Title: Protein content of formalin-fixed human skin and skin tumours: normal skin, melanoma, squamous cell carcinoma and pleomorphic dermal sarcoma (rows 1–520 of 4684)

Formalin-fixed, paraffin-embedded tissue from normal human skin and three skin cancers common on sun-exposed skin was deparaffinized, homogenized and digested for label-free data-independent mass spectrometry. The cancers are malignant melanoma (from pigment cells), cutaneous squamous cell carcinoma (from keratinocytes) and pleomorphic dermal sarcoma, a rare dermal tumour thought to arise from fibroblasts. This page combines all four tissue types into a single profile.

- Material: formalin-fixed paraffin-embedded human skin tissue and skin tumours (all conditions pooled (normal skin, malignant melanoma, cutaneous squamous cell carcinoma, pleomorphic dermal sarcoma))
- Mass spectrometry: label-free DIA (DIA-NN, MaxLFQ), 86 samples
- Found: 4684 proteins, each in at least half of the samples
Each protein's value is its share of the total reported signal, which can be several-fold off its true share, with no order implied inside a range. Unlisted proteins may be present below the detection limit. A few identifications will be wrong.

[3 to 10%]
- Collagen alpha-1(I) chain (COL1A1)
- Collagen alpha-2(I) chain (COL1A2)
- Histone H2A type 2-A (H2AC18)
- Histone H4 (H4C1)
- Keratin, type II cytoskeletal 6B (KRT6B)

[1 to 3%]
- Actin, cytoplasmic 1 (ACTB/ACTG1)
- Albumin (ALB)
- Collagen alpha-1(III) chain (COL3A1)
- Elongation factor 1-alpha 1 (EEF1A1)
- Keratin, type II cytoskeletal 1 (KRT1)
- Keratin, type I cytoskeletal 10 (KRT10)
- Keratin, type I cytoskeletal 14 (KRT14)
- Keratin, type II cytoskeletal 5 (KRT5)
- Vimentin (VIM)

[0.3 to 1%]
- Annexin A2 (ANXA2)
- Annexin A5 (ANXA5)
- Apolipoprotein A-I (APOA1)
- Collagen alpha-1(VI) chain (COL6A1)
- Collagen alpha-2(VI) chain (COL6A2)
- Collagen alpha-3(VI) chain (COL6A3)
- Fibrinogen beta chain (FGB)
- Histone H1.4 (H1-4)
- Histone H1.5 (H1-5)
- Hemoglobin subunit alpha (HBA1)
- Hemoglobin subunit beta (HBB)
- Endoplasmin (HSP90B1)
- Endoplasmic reticulum chaperone BiP (HSPA5)
- Heat shock protein beta-1 (HSPB1)
- Immunoglobulin heavy constant alpha 1 (IGHA1)
- Immunoglobulin heavy constant gamma 1 (IGHG1)
- Keratin, type I cytoskeletal 17 (KRT17)
- Prelamin-A/C (LMNA)
- Pyruvate kinase PKM (PKM)
- Peroxiredoxin-1 (PRDX1)
- Tubulin beta chain (TUBB)
- Polyubiquitin-B (UBB/UBC/RPS27A/…)
- 14-3-3 protein zeta/delta (YWHAZ)

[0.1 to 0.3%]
- Alpha-2-macroglobulin (A2M)
- Beta-actin-like protein 2 (ACTBL2)
- Alpha-actinin-4 (ACTN4)
- Neuroblast differentiation-associated protein AHNAK (AHNAK)
- Annexin A1 (ANXA1)
- Annexin A6 (ANXA6)
- Serum amyloid P-component (APCS)
- Actin-related protein 2/3 complex subunit 4 (ARPC4)
- ATP synthase F(1) complex subunit alpha, mitochondrial (ATP5F1A)
- ATP synthase F(1) complex subunit beta, mitochondrial (ATP5F1B)
- Biglycan (BGN)
- Complement C3 (C3)
- Cofilin-1 (CFL1)
- Chloride intracellular channel protein 1 (CLIC1)
- Collagen alpha-1(V) chain (COL5A1)
- Cathepsin D (CTSD)
- Cathepsin G (CTSG)
- NADH-cytochrome b5 reductase 3 (CYB5R3)
- Decorin (DCN)
- Spliceosome RNA helicase DDX39B (DDX39B)
- Dermatopontin (DPT)
- Desmoplakin (DSP)
- Elongation factor 2 (EEF2)
- Eukaryotic initiation factor 4A-I (EIF4A1)
- Alpha-enolase (ENO1)
- Fatty acid-binding protein 5 (FABP5)
- Ubiquitin-like FUBI-ribosomal protein eS30 fusion protein (FAU)
- Fibrinogen alpha chain (FGA)
- Fibrinogen gamma chain (FGG)
- Filamin-A (FLNA)
- Fibronectin (FN1)
- Glyceraldehyde-3-phosphate dehydrogenase (GAPDH)
- Gelsolin (GSN)
- Histone H2B type 1-O (H2BC17/H2BC3/H2BC21)
- Heterogeneous nuclear ribonucleoproteins A2/B1 (HNRNPA2B1)
- Heterogeneous nuclear ribonucleoprotein U (HNRNPU)
- Haptoglobin (HP)
- Hemopexin (HPX)
- Heat shock protein HSP 90-beta (HSP90AB1)
- Heat shock cognate 71 kDa protein (HSPA8)
- Immunoglobulin kappa variable 3-20 (IGKV3-20)
- Immunoglobulin lambda constant 2 (IGLC2/IGLC3)
- Keratin, type I cytoskeletal 15 (KRT15)
- Keratin, type I cytoskeletal 16 (KRT16)
- Keratin, type II cytoskeletal 2 epidermal (KRT2)
- Keratin, type II cuticular Hb5 (KRT85)
- Keratin, type I cytoskeletal 9 (KRT9)
- Plastin-2 (LCP1)
- L-lactate dehydrogenase A chain (LDHA)
- Galectin-7 (LGALS7)
- Lumican (LUM)
- Core histone macro-H2A.1 (MACROH2A1)
- Malate dehydrogenase, mitochondrial (MDH2)
- Moesin (MSN)
- Myosin-9 (MYH9)
- Myosin light polypeptide 6 (MYL6)
- Nucleolin (NCL)
- Protein disulfide-isomerase A3 (PDIA3)
- Profilin-1 (PFN1)
- Phosphoglycerate kinase 1 (PGK1)
- Peptidyl-prolyl cis-trans isomerase A (PPIA)
- Peptidyl-prolyl cis-trans isomerase B (PPIB)
- Peroxiredoxin-6 (PRDX6)
- Prolargin (PRELP)
- Large ribosomal subunit protein uL15 (RPL27A)
- Small ribosomal subunit protein uS15 (RPS13)
- Small ribosomal subunit protein uS9 (RPS16)
- Small ribosomal subunit protein uS13 (RPS18)
- Small ribosomal subunit protein eS25 (RPS25)
- Small ribosomal subunit protein uS3 (RPS3)
- Small ribosomal subunit protein eS1 (RPS3A)
- Small ribosomal subunit protein eS4, X isoform (RPS4X)
- Small ribosomal subunit protein uS4 (RPS9)
- Protein S100-A8 (S100A8)
- Protein S100-A9 (S100A9)
- Alpha-1-antitrypsin (SERPINA1)
- Alpha-1-antichymotrypsin (SERPINA3)
- 14-3-3 protein sigma (SFN)
- Splicing factor, proline- and glutamine-rich (SFPQ)
- ADP/ATP translocase 3 (SLC25A6)
- Transgelin-2 (TAGLN2)
- Serotransferrin (TF)
- Transforming growth factor-beta-induced protein ig-h3 (TGFBI)
- Transketolase (TKT)
- Triosephosphate isomerase (TPI1)
- Tropomyosin alpha-3 chain (TPM3)
- Tropomyosin alpha-4 chain (TPM4)
- Tubulin alpha-1C chain (TUBA1C)
- WD repeat-containing protein 1 (WDR1)
- 14-3-3 protein gamma (YWHAG)

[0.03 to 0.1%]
- Alpha-1B-glycoprotein (A1BG)
- Alpha-actinin-1 (ACTN1)
- Actin-related protein 2 (ACTR2)
- Actin-related protein 3 (ACTR3)
- Alcohol dehydrogenase class-3 (ADH5)
- Adenosylhomocysteinase (AHCY)
- Aldehyde dehydrogenase, mitochondrial (ALDH2)
- Alpha-aminoadipic semialdehyde dehydrogenase (ALDH7A1)
- Fructose-bisphosphate aldolase A (ALDOA)
- Protein AMBP (AMBP)
- Acidic leucine-rich nuclear phosphoprotein 32 family member A (ANP32A)
- Annexin A4 (ANXA4)
- Adipocyte plasma membrane-associated protein (APMAP)
- Apolipoprotein A-IV (APOA4)
- Apolipoprotein D (APOD)
- Apolipoprotein E (APOE)
- ADP-ribosylation factor 3 (ARF3/ARF1)
- ADP-ribosylation factor 4 (ARF4)
- ADP-ribosylation factor 5 (ARF5)
- Rho GTPase-activating protein 1 (ARHGAP1)
- Rho GDP-dissociation inhibitor 1 (ARHGDIA)
- Actin-related protein 2/3 complex subunit 3 (ARPC3)
- Actin-related protein 2/3 complex subunit 5 (ARPC5)
- Sodium/potassium-transporting ATPase subunit alpha-1 (ATP1A1)
- ATP synthase F(1) complex subunit gamma, mitochondrial (ATP5F1C)
- ATP synthase peripheral stalk subunit b, mitochondrial (ATP5PB)
- Zinc-alpha-2-glycoprotein (AZGP1)
- B-cell receptor-associated protein 31 (BCAP31)
- Biliverdin reductase A (BLVRA)
- Flavin reductase (NADPH) (BLVRB)
- Complement C4-A (C4A)
- Carbonic anhydrase 1 (CA1)
- Carbonic anhydrase 2 (CA2)
- Caldesmon (CALD1)
- Calmodulin-1 (CALM1/CALM2/CALM3)
- Calmodulin-like protein 5 (CALML5)
- Calnexin (CANX)
- Adenylyl cyclase-associated protein 1 (CAP1)
- Macrophage-capping protein (CAPG)
- Calpain-1 catalytic subunit (CAPN1)
- F-actin-capping protein subunit alpha-1 (CAPZA1)
- F-actin-capping protein subunit beta (CAPZB)
- Catalase (CAT)
- Caveolae-associated protein 1 (CAVIN1)
- Carbonyl reductase [NADPH] 1 (CBR1)
- T-complex protein 1 subunit theta (CCT8)
- Cytoskeleton-associated protein 4 (CKAP4)
- Clathrin heavy chain 1 (CLTC)
- Cytosolic non-specific dipeptidase (CNDP2)
- Collagen alpha-1(XII) chain (COL12A1)
- Collagen alpha-1(XIV) chain (COL14A1)
- Collagen alpha-1(XVIII) chain (COL18A1)
- Collagen alpha-1(IV) chain (COL4A1)
- Collagen alpha-2(IV) chain (COL4A2)
- Coatomer subunit alpha (COPA)
- Coatomer subunit beta (COPB1)
- Coronin-1A (CORO1A)
- Coactosin-like protein (COTL1)
- Cytochrome c oxidase subunit 4 isoform 1, mitochondrial (COX4I1)
- Mast cell carboxypeptidase A (CPA3)
- Cystatin-A (CSTA)
- Cystatin-B (CSTB)
- Cytochrome c (CYCS)
- Aspartate--tRNA ligase, cytoplasmic (DARS1)
- Dolichyl-diphosphooligosaccharide--protein glycosyltransferase 48 kDa subunit (DDOST)
- Probable ATP-dependent RNA helicase DDX17 (DDX17)
- Neutrophil defensin 3 (DEFA3)
- Desmin (DES)
- ATP-dependent RNA helicase A (DHX9)
- Dihydrolipoyllysine-residue succinyltransferase component of 2-oxoglutarate dehydrogenase complex, mitochondrial (DLST)
- Dihydropyrimidinase-related protein 2 (DPYSL2)
- Cytoplasmic dynein 1 heavy chain 1 (DYNC1H1)
- Elongation factor 1-beta (EEF1B2)
- Elongation factor 1-delta (EEF1D)
- Elongation factor 1-gamma (EEF1G)
- Eukaryotic translation initiation factor 3 subunit C-like protein (EIF3CL/EIF3C)
- Eukaryotic translation initiation factor 6 (EIF6)
- Epoxide hydrolase 1 (EPHX1)
- Ezrin (EZR)
- Coagulation factor XIII A chain (F13A1)
- Fatty acid-binding protein, adipocyte (FABP4)
- Fatty acid synthase (FASN)
- Fibulin-1 (FBLN1)
- Fibrillin-1 (FBN1)
- Filamin-B (FLNB)
- Fascin (FSCN1)
- Ferritin heavy chain (FTH1)
- Ferritin light chain (FTL)
- Neutral alpha-glucosidase AB (GANAB)
- Rab GDP dissociation inhibitor beta (GDI2)
- Glutamate dehydrogenase 1, mitochondrial (GLUD1)
- Guanine nucleotide-binding protein G(i) subunit alpha-2 (GNAI2)
- Guanine nucleotide-binding protein subunit beta-4 (GNB4)
- Aspartate aminotransferase, mitochondrial (GOT2)
- Glucose-6-phosphate isomerase (GPI)
- Transmembrane glycoprotein NMB (GPNMB)
- Glutathione S-transferase omega-1 (GSTO1)
- Glutathione S-transferase P (GSTP1)
- Histone H1.0 (H1-0)
- Histone H2A.Z (H2AZ1/H2AZ2)
- Trifunctional enzyme subunit alpha, mitochondrial (HADHA)
- Trifunctional enzyme subunit beta, mitochondrial (HADHB)
- Hexokinase-1 (HK1)
- HLA class I histocompatibility antigen, A alpha chain (HLA-A)
- HLA class II histocompatibility antigen, DRB1 beta chain (HLA-DRB1)
- Non-histone chromosomal protein HMG-17 (HMGN2)
- Heterogeneous nuclear ribonucleoprotein A1 (HNRNPA1)
- Heterogeneous nuclear ribonucleoprotein A3 (HNRNPA3)
- Heterogeneous nuclear ribonucleoproteins C1/C2 (HNRNPC)
- Heterogeneous nuclear ribonucleoprotein D0 (HNRNPD)
- Heterogeneous nuclear ribonucleoprotein F (HNRNPF)
- Heterogeneous nuclear ribonucleoprotein K (HNRNPK)
- Heterogeneous nuclear ribonucleoprotein M (HNRNPM)
- Heterogeneous nuclear ribonucleoprotein R (HNRNPR)
- Heterochromatin protein 1-binding protein 3 (HP1BP3)
- Heat shock protein HSP 90-alpha (HSP90AA1)
- Heat shock 70 kDa protein 1A (HSPA1A/HSPA1B)
- Stress-70 protein, mitochondrial (HSPA9)
- 60 kDa heat shock protein, mitochondrial (HSPD1)
- 10 kDa heat shock protein, mitochondrial (HSPE1)
- Basement membrane-specific heparan sulfate proteoglycan core protein (HSPG2)
- Isocitrate dehydrogenase [NADP] cytoplasmic (IDH1)
- Isocitrate dehydrogenase [NADP], mitochondrial (IDH2)
- Immunoglobulin heavy constant gamma 2 (IGHG2)
- Immunoglobulin heavy constant gamma 4 (IGHG4)
- Immunoglobulin heavy constant mu (IGHM)
- Immunoglobulin kappa constant (IGKC)
- Immunoglobulin kappa variable 2-28 (IGKV2-28/IGKV2D-28)
- Immunoglobulin lambda-like polypeptide 5 (IGLL5)
- Interleukin enhancer-binding factor 2 (ILF2)
- Ras GTPase-activating-like protein IQGAP1 (IQGAP1)
- Junction plakoglobin (JUP)
- Far upstream element-binding protein 2 (KHSRP)
- Kininogen-1 (KNG1)
- Importin subunit beta-1 (KPNB1)
- Keratin, type I cytoskeletal 18 (KRT18)
- Keratin, type I cytoskeletal 19 (KRT19)
- Keratin, type I cuticular Ha1 (KRT31)
- Keratin, type II cytoskeletal 6A (KRT6A)
- Keratin, type II cytoskeletal 75 (KRT75)
- Lysosome-associated membrane glycoprotein 1 (LAMP1)
- Lysosome-associated membrane glycoprotein 2 (LAMP2)
- Cytosol aminopeptidase (LAP3)
- L-lactate dehydrogenase B chain (LDHB)
- Galectin-1 (LGALS1)
- Galectin-3 (LGALS3)
- Lamin-B1 (LMNB1)
- Lactotransferrin (LTF)
- Lysozyme C (LYZ)
- Mitogen-activated protein kinase 1 (MAPK1)
- Cytochrome c oxidase subunit 2 (MT-CO2)
- Myosin-11 (MYH11)
- Myosin regulatory light chain 12B (MYL12B/MYL12A)
- Myosin regulatory light polypeptide 9 (MYL9)
- Unconventional myosin-Ic (MYO1C)
- N-acetyl-D-glucosamine kinase (NAGK)
- Nicotinamide phosphoribosyltransferase (NAMPT)
- Nucleoside diphosphate kinase A (NME1)
- Nucleoside diphosphate kinase B (NME2)
- Non-POU domain-containing octamer-binding protein (NONO)
- Nucleophosmin (NPM1)
- Mimecan (OGN)
- Alpha-1-acid glycoprotein 1 (ORM1)
- Protein disulfide-isomerase (P4HB)
- Proliferation-associated protein 2G4 (PA2G4)
- Polyadenylate-binding protein 1 (PABPC1)
- Platelet-activating factor acetylhydrolase IB subunit alpha2 (PAFAH1B2)
- Parkinson disease protein 7 (PARK7)
- Poly(rC)-binding protein 1 (PCBP1)
- Phosphatidylethanolamine-binding protein 1 (PEBP1)
- ATP-dependent 6-phosphofructokinase, liver type (PFKL)
- Phosphoglycerate mutase 1 (PGAM1)
- 6-phosphogluconate dehydrogenase, decarboxylating (PGD)
- Prohibitin 1 (PHB1)
- Prohibitin-2 (PHB2)
- Plakophilin-1 (PKP1)
- Plectin (PLEC)
- Plasminogen (PLG)
- Purine nucleoside phosphorylase (PNP)
- Periostin (POSTN)
- Inorganic pyrophosphatase (PPA1)
- Periplakin (PPL)
- Serine/threonine-protein phosphatase 2A catalytic subunit beta isoform (PPP2CB)
- Serine/threonine-protein phosphatase 2A 65 kDa regulatory subunit A alpha isoform (PPP2R1A)
- Peroxiredoxin-2 (PRDX2)
- Thioredoxin-dependent peroxide reductase, mitochondrial (PRDX3)
- Peroxiredoxin-5, mitochondrial (PRDX5)
- Glucosidase 2 subunit beta (PRKCSH)
- Prosaposin (PSAP)
- Proteasome subunit alpha type-1 (PSMA1)
- Proteasome subunit alpha type-3 (PSMA3)
- Proteasome subunit alpha type-6 (PSMA6)
- Proteasome subunit alpha type-7 (PSMA7)
- Proteasome subunit beta type-2 (PSMB2)
- 26S proteasome regulatory subunit 4 (PSMC1)
- 26S proteasome regulatory subunit 6A (PSMC3)
- Proteasome activator complex subunit 1 (PSME1)
- Polypyrimidine tract-binding protein 1 (PTBP1)
- Glycogen phosphorylase, brain form (PYGB)
- Ras-related protein Rab-11B (RAB11B)
- Ras-related protein Rab-1B (RAB1B)
- Ras-related protein Rab-5A (RAB5A)
- Ras-related protein Rab-7a (RAB7A)
- Ras-related C3 botulinum toxin substrate 2 (RAC2)
- Small ribosomal subunit protein RACK1 (RACK1)
- RNA-binding protein Raly (RALY)
- GTP-binding nuclear protein Ran (RAN)
- Ras-related protein Rap-1A (RAP1A)
- RNA-binding motif protein, X chromosome (RBMX)
- Ribonuclease inhibitor (RNH1)
- Large ribosomal subunit protein uL16 (RPL10)
- Large ribosomal subunit protein uL1 (RPL10A)
- Large ribosomal subunit protein uL5 (RPL11)
- Large ribosomal subunit protein uL11 (RPL12)
- Large ribosomal subunit protein eL13 (RPL13)
- Large ribosomal subunit protein eL15 (RPL15)
- Large ribosomal subunit protein uL22 (RPL17)
- Large ribosomal subunit protein eL18 (RPL18)
- Large ribosomal subunit protein eL20 (RPL18A)
- Large ribosomal subunit protein eL21 (RPL21)
- Large ribosomal subunit protein eL22 (RPL22)
- Large ribosomal subunit protein uL14 (RPL23)
- Large ribosomal subunit protein uL23 (RPL23A)
- Large ribosomal subunit protein eL24 (RPL24)
- Large ribosomal subunit protein uL24 (RPL26)
- Large ribosomal subunit protein eL27 (RPL27)
- Large ribosomal subunit protein eL28 (RPL28)
- Large ribosomal subunit protein uL3 (RPL3)
- Large ribosomal subunit protein eL30 (RPL30)
- Large ribosomal subunit protein eL31 (RPL31)
- Large ribosomal subunit protein eL32 (RPL32)
- Large ribosomal subunit protein eL34 (RPL34)
- Large ribosomal subunit protein eL33 (RPL35A)
- Large ribosomal subunit protein eL36 (RPL36)
- Large ribosomal subunit protein eL38 (RPL38)
- Large ribosomal subunit protein uL4 (RPL4)
- Large ribosomal subunit protein eL6 (RPL6)
- Large ribosomal subunit protein uL30 (RPL7)
- Large ribosomal subunit protein eL8 (RPL7A)
- Large ribosomal subunit protein uL2 (RPL8)
- Large ribosomal subunit protein uL6 (RPL9)
- Large ribosomal subunit protein uL10 (RPLP0)
- Dolichyl-diphosphooligosaccharide--protein glycosyltransferase subunit 1 (RPN1)
- Small ribosomal subunit protein eS10 (RPS10)
- Small ribosomal subunit protein uS17 (RPS11)
- Small ribosomal subunit protein uS8 (RPS15A)
- Small ribosomal subunit protein eS19 (RPS19)
- Small ribosomal subunit protein uS5 (RPS2)
- Small ribosomal subunit protein uS10 (RPS20)
- Small ribosomal subunit protein eS6 (RPS6)
- Small ribosomal subunit protein eS8 (RPS8)
- Small ribosomal subunit protein uS2 (RPSA)
- Protein S100-A10 (S100A10)
- Protein S100-A2 (S100A2)
- Protein S100-A7 (S100A7)
- Methanethiol oxidase (SELENBP1)
- Septin-9 (SEPTIN9)
- Serpin B3 (SERPINB3)
- Antithrombin-III (SERPINC1)
- Plasma protease C1 inhibitor (SERPING1)
- Serpin H1 (SERPINH1)
- Protein SET (SET)
- Signal-induced proliferation-associated protein 1 (SIPA1)
- Solute carrier family 25 member 3 (SLC25A3)
- Solute carrier family 2, facilitated glucose transporter member 1 (SLC2A1)
- Band 3 anion transport protein (SLC4A1)
- Staphylococcal nuclease domain-containing protein 1 (SND1)
- Small nuclear ribonucleoprotein-associated proteins B and B' (SNRPB)
- Small nuclear ribonucleoprotein Sm D3 (SNRPD3)
- Small nuclear ribonucleoprotein E (SNRPE)
- Superoxide dismutase [Mn], mitochondrial (SOD2)
- Spectrin beta chain, non-erythrocytic 1 (SPTBN1)
- Sushi repeat-containing protein SRPX (SRPX)
- Serine/arginine-rich splicing factor 1 (SRSF1)
- Serine/arginine-rich splicing factor 2 (SRSF2)
- Serine/arginine-rich splicing factor 3 (SRSF3)
- Serine/arginine-rich splicing factor 6 (SRSF6)
- Serine/arginine-rich splicing factor 7 (SRSF7)
- Single-stranded DNA-binding protein, mitochondrial (SSBP1)
- Translocon-associated protein subunit delta (SSR4)
- Signal transducer and activator of transcription 1-alpha/beta (STAT1)
- Stress-induced-phosphoprotein 1 (STIP1)
- Stomatin (STOM)
- Activated RNA polymerase II transcriptional coactivator p15 (SUB1)
- TATA-binding protein-associated factor 2N (TAF15)
- Transgelin (TAGLN)
- Transaldolase (TALDO1)
- T-complex protein 1 subunit alpha (TCP1)
- Talin-1 (TLN1)
- Transmembrane emp24 domain-containing protein 10 (TMED10)
- Transmembrane emp24 domain-containing protein 9 (TMED9)
- Tenascin (TNC)
- Tropomyosin alpha-1 chain (TPM1)
- Tripartite motif-containing protein 29 (TRIM29)
- Tubulin alpha-4A chain (TUBA4A)
- Tubulin beta-2A chain (TUBB2A)
- Tubulin beta-3 chain (TUBB3)
- Tubulin beta-4B chain (TUBB4B)
- Elongation factor Tu, mitochondrial (TUFM)
- Thioredoxin (TXN)
- Thioredoxin-like protein 1 (TXNL1)
- Thymidine phosphorylase (TYMP)
- Ubiquitin-conjugating enzyme E2 N (UBE2N)
- Ubiquitin-conjugating enzyme E2 variant 1 (UBE2V1/UBE2V2)
- Synaptic vesicle membrane protein VAT-1 homolog (VAT1)
- Vinculin (VCL)
- Transitional endoplasmic reticulum ATPase (VCP)
- Non-selective voltage-gated ion channel VDAC1 (VDAC1)
- Non-selective voltage-gated ion channel VDAC2 (VDAC2)
- Intermembrane lipid transfer protein VPS13C (VPS13C)
- Vacuolar protein sorting-associated protein 35 (VPS35)
- Vitronectin (VTN)
- Tryptophan--tRNA ligase, cytoplasmic (WARS1)
- X-ray repair cross-complementing protein 5 (XRCC5)
- X-ray repair cross-complementing protein 6 (XRCC6)
- 14-3-3 protein beta/alpha (YWHAB)
- 14-3-3 protein epsilon (YWHAE)
- 14-3-3 protein theta (YWHAQ)

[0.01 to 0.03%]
- Very long-chain specific acyl-CoA dehydrogenase, mitochondrial (ACADVL)
- Actin, gamma-enteric smooth muscle (ACTG2)
- Adenylate kinase 2, mitochondrial (AK2)
- 4-trimethylaminobutyraldehyde dehydrogenase (ALDH9A1)
- Annexin A11 (ANXA11)
- AP-2 complex subunit sigma (AP2S1)
- ADP-ribosylation factor-like protein 8B (ARL8B)
- Actin-related protein 2/3 complex subunit 2 (ARPC2)
- Bifunctional purine biosynthesis protein ATIC (ATIC)
- Sarcoplasmic/endoplasmic reticulum calcium ATPase 2 (ATP2A2)
- V-type proton ATPase catalytic subunit A (ATP6V1A)
- Basigin (BSG)
- Calreticulin (CALR)
- Calumenin (CALU)
- Cullin-associated NEDD8-dissociated protein 1 (CAND1)
- Calpain-2 catalytic subunit (CAPN2)
- Caspase-14 (CASP14)
- T-complex protein 1 subunit beta (CCT2)
- T-complex protein 1 subunit gamma (CCT3)
- T-complex protein 1 subunit delta (CCT4)
- Complement factor B (CFB)
- Complement factor H (CFH)
- Creatine kinase U-type, mitochondrial (CKMT1A)
- Collagen alpha-2(V) chain (COL5A2)
- Cytochrome c oxidase subunit 5B, mitochondrial (COX5B)
- Cytochrome c oxidase subunit 6C (COX6C)
- Cellular retinoic acid-binding protein 2 (CRABP2)
- Dihydropyrimidinase-related protein 3 (DPYSL3)
- EH domain-containing protein 2 (EHD2)
- Eukaryotic translation initiation factor 2 subunit 1 (EIF2S1)
- Eukaryotic translation initiation factor 2 subunit 3 (EIF2S3)
- Eukaryotic translation initiation factor 3 subunit E (EIF3E)
- Eukaryotic translation initiation factor 5A-1 (EIF5A)
- Elastin (ELN)
- EMILIN-1 (EMILIN1)
- rRNA 2'-O-methyltransferase fibrillarin (FBL)
- Filaggrin (FLG)
- Glucose-6-phosphate 1-dehydrogenase (G6PD)
- Hemoglobin subunit delta (HBD)
- Hepatoma-derived growth factor (HDGF)
- HLA class I histocompatibility antigen, C alpha chain (HLA-C)
- Heterogeneous nuclear ribonucleoprotein U-like protein 2 (HNRNPUL2)
- Interleukin enhancer-binding factor 3 (ILF3)
- Inosine-5'-monophosphate dehydrogenase 2 (IMPDH2)
- Integrin beta-1 (ITGB1)
- Inter-alpha-trypsin inhibitor heavy chain H1 (ITIH1)
- Galectin-3-binding protein (LGALS3BP)
- Malate dehydrogenase, cytoplasmic (MDH1)
- Major vault protein (MVP)
- Neurogenic locus notch homolog protein 3 (NOTCH3)
- Nuclear ubiquitous casein and cyclin-dependent kinase substrate 1 (NUCKS1)
- Alpha-1-acid glycoprotein 2 (ORM2)
- Poly(rC)-binding protein 2 (PCBP2)
- Protein disulfide-isomerase A4 (PDIA4)
- D-3-phosphoglycerate dehydrogenase (PHGDH)
- Serine/threonine-protein phosphatase PP1-beta catalytic subunit (PPP1CB)
- cAMP-dependent protein kinase type I-alpha regulatory subunit (PRKAR1A)
- DNA-dependent protein kinase catalytic subunit (PRKDC)
- Proteasome subunit alpha type-5 (PSMA5)
- Proteasome subunit beta type-6 (PSMB6)
- 26S proteasome regulatory subunit 6B (PSMC4)
- 26S proteasome regulatory subunit 8 (PSMC5)
- Proteasome activator complex subunit 2 (PSME2)
- Ras-related protein Rab-6A (RAB6A)
- Histone-binding protein RBBP4 (RBBP4)
- Large ribosomal subunit protein uL18 (RPL5)
- Dolichyl-diphosphooligosaccharide--protein glycosyltransferase subunit 2 (RPN2)
- Small ribosomal subunit protein eS27 (RPS27)
- Protein S100-A11 (S100A11)
- Serpin B5 (SERPINB5)
- Spectrin alpha chain, non-erythrocytic 1 (SPTAN1)
- Tryptase beta-2 (TPSB2/TPSAB1)
- Thioredoxin domain-containing protein 5 (TXNDC5)
- Ubiquitin carboxyl-terminal hydrolase 14 (USP14)
- 14-3-3 protein eta (YWHAH)

Fibrillar collagens I and III and collagen VI from the dermis sit near the top alongside epidermal keratins (KRT5, KRT14, KRT1, KRT10) and the wound- and tumour-associated keratins KRT6B, KRT16 and KRT17. Plasma and blood proteins such as albumin, fibrinogen chains, immunoglobulins, hemopexin and hemoglobin are also prominent, reflecting blood retained in the excised tissue. Values are each protein's share of the total measured intensity, not absolute amounts. Because normal skin and three tumour types are pooled, the ranking describes a mixture rather than any single tissue.